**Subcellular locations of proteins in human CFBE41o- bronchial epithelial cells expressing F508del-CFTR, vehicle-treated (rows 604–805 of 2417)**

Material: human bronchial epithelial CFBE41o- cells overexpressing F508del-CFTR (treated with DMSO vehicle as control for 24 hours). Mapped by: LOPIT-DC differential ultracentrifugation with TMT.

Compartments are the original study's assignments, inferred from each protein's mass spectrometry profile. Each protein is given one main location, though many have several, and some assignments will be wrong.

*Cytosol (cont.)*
gene	protein_name	note
SERPINB1	Leukocyte elastase inhibitor	
SERPINB5	Serpin B5	UniProt's location: secreted and extracellular space
SERPINB6	Serpin B6	
SET	Protein SET	
SFN	14-3-3 protein sigma	
SGTA	Small glutamine-rich tetratricopeptide repeat-containing protein alpha	
SH3BGRL3	SH3 domain-binding glutamic acid-rich-like protein 3	
SHMT1	Serine hydroxymethyltransferase, cytosolic	
SHTN1	Shootin-1	
SIRT1	NAD-dependent protein deacetylase sirtuin-1	
SMAP	Small acidic protein	
SMS	Spermine synthase	
SMYD2	N-lysine methyltransferase SMYD2	
SMYD5	Protein-lysine N-trimethyltransferase SMYD5	
SNX1	Sorting nexin-1	UniProt's location: endosome membrane and Golgi
SPAG9	C-Jun-amino-terminal kinase-interacting protein 4	
SRM	Spermidine synthase	
SSB	Lupus La protein	UniProt's location: nucleus
SSH3	Protein phosphatase Slingshot homolog 3	
SSNA1	Microtubule nucleation factor SSNA1	
SSU72	RNA polymerase II subunit A C-terminal domain phosphatase SSU72	
ST13	Hsc70-interacting protein	
STAT3	Signal transducer and activator of transcription 3	
STIP1	Stress-induced-phosphoprotein 1	
STK4	Serine/threonine-protein kinase 4	
STMN1	Stathmin	
SUB1	Activated RNA polymerase II transcriptional coactivator p15	UniProt's location: nucleus
SUGT1	Protein SGT1 homolog	
SULT2B1	Sulfotransferase 2B1	
SUPT5H	Transcription elongation factor SPT5	UniProt's location: nucleus
TACC3	Transforming acidic coiled-coil-containing protein 3	
TAGLN2	Transgelin-2	
TALDO1	Transaldolase	
TARS1	Threonine--tRNA ligase 1, cytoplasmic	
TBC1D13	TBC1 domain family member 13	
TBC1D15	TBC1 domain family member 15	
TBC1D17	TBC1 domain family member 17	
TBC1D9B	TBC1 domain family member 9B	UniProt's location: membrane
TBCA	Tubulin-specific chaperone A	
TBCB	Tubulin-folding cofactor B	
TBCD	Tubulin-specific chaperone D	
TBCE	Tubulin-specific chaperone E	
TCP11L1	T-complex protein 11-like protein 1	
TES	Testin	
TFG	Protein TFG	UniProt's location: endoplasmic reticulum
TGM2	Protein-glutamine gamma-glutamyltransferase 2	
THADA	tRNA (32-2'-O)-methyltransferase regulator THADA	
THOP1	Thimet oligopeptidase	
THUMPD1	THUMP domain-containing protein 1	
TIGAR	Fructose-2,6-bisphosphatase TIGAR	
TIMELESS	Protein timeless homolog	UniProt's location: nucleus and chromosome
TIPRL	TIP41-like protein	
TNPO1	Transportin-1	
TNPO2	Transportin-2	
TNPO3	Transportin-3	
TP53I3	Quinone oxidoreductase PIG3	
TPD52	Tumor protein D52	
TPD52L2	Tumor protein D54	
TPI1	Triosephosphate isomerase	
TPM1	Tropomyosin alpha-1 chain	
TPM2	Tropomyosin 2	
TPM3	Tropomyosin 3	
TRADD	Tumor necrosis factor receptor type 1-associated DEATH domain protein	
TRIM16	Tripartite motif-containing protein 16	
TRIP13	Pachytene checkpoint protein 2 homolog	
TRMT1	tRNA (guanine(26)-N(2))-dimethyltransferase	
TRMT6	tRNA (adenine(58)-N(1))-methyltransferase non-catalytic subunit TRM6	UniProt's location: nucleus
TSEN34	tRNA-splicing endonuclease subunit Sen34	UniProt's location: nucleus and nucleolus
TSR2	Pre-rRNA-processing protein TSR2 homolog	
TTC4	Tetratricopeptide repeat protein 4	
TTLL12	Tubulin--tyrosine ligase-like protein 12	
TUBA1B	Tubulin alpha-1B chain	
TUBA1C	Tubulin alpha chain	
TUBA4A	Tubulin alpha-4A chain	
TUBB	Tubulin beta chain	
TUBB2A	Tubulin beta-2A chain	
TUBB3	Tubulin beta-3 chain	
TUBB4A	Tubulin beta-4A chain	
TUBB4B	Tubulin beta-4B chain	
TUBB6	Tubulin beta-6 chain	
TWF1	Twinfilin-1	
TXN	Thioredoxin	
TXNDC17	Thioredoxin domain-containing protein 17	
UAP1	UDP-N-acetylhexosamine pyrophosphorylase	
UBA1	Ubiquitin-like modifier-activating enzyme 1	
UBA2	SUMO-activating enzyme subunit 2	
UBA3	NEDD8-activating enzyme E1 catalytic subunit	
UBA6	Ubiquitin-like modifier-activating enzyme 6	
UBAC1	Ubiquitin-associated domain-containing protein 1	
UBE2B	Ubiquitin-conjugating enzyme E2 B	UniProt's location: cell membrane and nucleus
UBE2G1	Ubiquitin-conjugating enzyme E2 G1	
UBE2H	Ubiquitin-conjugating enzyme E2 H	
UBE2K	Ubiquitin-conjugating enzyme E2 K	
UBE2L3	Ubiquitin-conjugating enzyme E2 L3	
UBE2L6	Ubiquitin/ISG15-conjugating enzyme E2 L6	
UBE2O	(E3-independent) E2 ubiquitin-conjugating enzyme	
UBE2Q1	Ubiquitin-conjugating enzyme E2 Q1	
UBE2T	Ubiquitin-conjugating enzyme E2 T	UniProt's location: nucleus
UBE4B	Ubiquitin conjugation factor E4 B	
UBR2	E3 ubiquitin-protein ligase UBR2	UniProt's location: nucleus and chromosome
UBR7	Putative E3 ubiquitin-protein ligase UBR7	
UBXN1	UBX domain-containing protein 1	
UBXN7	UBX domain-containing protein 7	UniProt's location: nucleus
UCHL3	Ubiquitin carboxyl-terminal hydrolase isozyme L3	
UGDH	UDP-glucose 6-dehydrogenase	
UMPS	Uridine 5'-monophosphate synthase	
UNC45A	Protein unc-45 homolog A	
UROD	Uroporphyrinogen decarboxylase	
USP11	Ubiquitin carboxyl-terminal hydrolase 11	
USP15	Ubiquitin carboxyl-terminal hydrolase 15	
USP28	Ubiquitin carboxyl-terminal hydrolase 28	UniProt's location: nucleus and nucleoplasm
USP47	Ubiquitin carboxyl-terminal hydrolase 47	
USP5	Ubiquitin carboxyl-terminal hydrolase 5	
VBP1	Prefoldin subunit 3	
VCL	Vinculin	
VPS4B	Vacuolar protein sorting-associated protein 4B	UniProt's location: late endosome membrane
VTA1	Vacuolar protein sorting-associated protein VTA1 homolog	
WARS1	Tryptophan--tRNA ligase, cytoplasmic	
WRNIP1	ATPase WRNIP1	
XPNPEP1	Xaa-Pro aminopeptidase 1	
XPO1	Exportin-1	
XPO5	Exportin-5	
XPO6	Exportin-6	
XPO7	Exportin 7	
XPOT	Exportin-T	
YARS1	Tyrosine--tRNA ligase, cytoplasmic	
YWHAB	14-3-3 protein beta/alpha	
YWHAE	14-3-3 protein epsilon	
YWHAG	14-3-3 protein gamma	
YWHAH	14-3-3 protein eta	
YWHAQ	14-3-3 protein theta	
YWHAZ	14-3-3 protein zeta/delta	
ZC3HC1	Zinc finger C3HC-type protein 1	UniProt's location: nucleus
ZER1	Protein zer-1 homolog	
ZPR1	Zinc finger protein ZPR1	

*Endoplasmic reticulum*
gene	description	note
ABHD12	Lysophosphatidylserine lipase ABHD12	
ABHD16A	Phosphatidylserine lipase ABHD16A	
ACSL3	Fatty acid CoA ligase Acsl3	
ADPGK	ADP-dependent glucokinase	UniProt's location: secreted
AGPAT2	1-acyl-sn-glycerol-3-phosphate acyltransferase beta	
AGRN	Agrin	UniProt's location: secreted and extracellular space
ALDH3A2	Aldehyde dehydrogenase family 3 member A2	
ALG1	Chitobiosyldiphosphodolichol beta-mannosyltransferase	
ALG2	Alpha-1,3/1,6-mannosyltransferase ALG2	
ALG5	Dolichyl-phosphate beta-glucosyltransferase	
AMFR	E3 ubiquitin-protein ligase AMFR	
ANKLE2	Ankyrin repeat and LEM domain-containing protein 2	
ANO10	Anoctamin-10	UniProt's location: cell membrane
APMAP	Adipocyte plasma membrane-associated protein	
APP	Amyloid-beta precursor protein	
ARL6IP5	PRA1 family protein 3	
ASPH	Aspartyl/asparaginyl beta-hydroxylase	
ATP13A1	Endoplasmic reticulum transmembrane helix translocase	
ATP2A2	Sarcoplasmic/endoplasmic reticulum calcium ATPase 2	
ATP6AP1	V-type proton ATPase subunit S1	
ATP6AP2	Renin receptor	
AUP1	Lipid droplet-regulating VLDL assembly factor AUP1	
B3GLCT	Beta-1,3-glucosyltransferase	
BCAP31	B-cell receptor-associated protein 31	
BNIP1	Vesicle transport protein SEC20	
CALR	Calreticulin	
CALU	Calumenin	
CAMLG	Guided entry of tail-anchored proteins factor CAMLG	
CANX	Calnexin	
CCDC134	Coiled-coil domain-containing protein 134	
CCDC47	PAT complex subunit CCDC47	
CDK5RAP3	CDK5 regulatory subunit-associated protein 3	
CDKAL1	Threonylcarbamoyladenosine tRNA methylthiotransferase	
CDS1	Phosphatidate cytidylyltransferase 1	
CDS2	Phosphatidate cytidylyltransferase 2	
CERS2	Ceramide synthase 2	
CFTR	Cystic fibrosis transmembrane conductance regulator	
CHID1	Chitinase domain-containing protein 1	UniProt's location: secreted and lysosome
CHP1	Calcineurin B homologous protein 1	
CISD2	CDGSH iron-sulfur domain-containing protein 2	
CLCC1	Chloride channel CLIC-like protein 1	
CLPTM1	Putative lipid scramblase CLPTM1	
CLPTM1L	Lipid scramblase CLPTM1L	
CNPY3	Protein canopy homolog 3	
CNPY4	Protein canopy homolog 4	UniProt's location: secreted
COL12A1	Collagen alpha-1(XII) chain	UniProt's location: secreted and extracellular space
COL18A1	Collagen alpha-1(XVIII) chain	UniProt's location: secreted and extracellular space
CYB5A	Cytochrome b5	
CYB5R3	NADH-cytochrome b5 reductase 3	
CYP51A1	Lanosterol 14-alpha demethylase	
DAD1	Dolichyl-diphosphooligosaccharide--protein glycosyltransferase subunit DAD1	
DDOST	Dolichyl-diphosphooligosaccharide--protein glycosyltransferase 48 kDa subunit	
DEGS1	Sphingolipid delta(4)-desaturase DES1	
DHCR7	7-dehydrocholesterol reductase	
DHRS7	Dehydrogenase/reductase SDR family member 7	
DHRS7B	Dehydrogenase/reductase SDR family member 7B	
DNAJB11	DnaJ homolog subfamily B member 11	
DNAJB12	DnaJ (Hsp40) homolog, subfamily B, member 12, isoform CRA_c	
DNAJB14	DnaJ homolog subfamily B member 14	
DNAJC1	DnaJ homolog subfamily C member 1	
DNAJC10	DnaJ homolog subfamily C member 10	
DNAJC16	DnaJ homolog subfamily C member 16	
DNAJC3	DnaJ homolog subfamily C member 3	
DPM1	Dolichol-phosphate mannosyltransferase subunit 1	
EDEM3	ER degradation-enhancing alpha-mannosidase-like protein 3	
EI24	Etoposide-induced protein 2.4 homolog	
ELMOD2	ELMO domain-containing protein 2	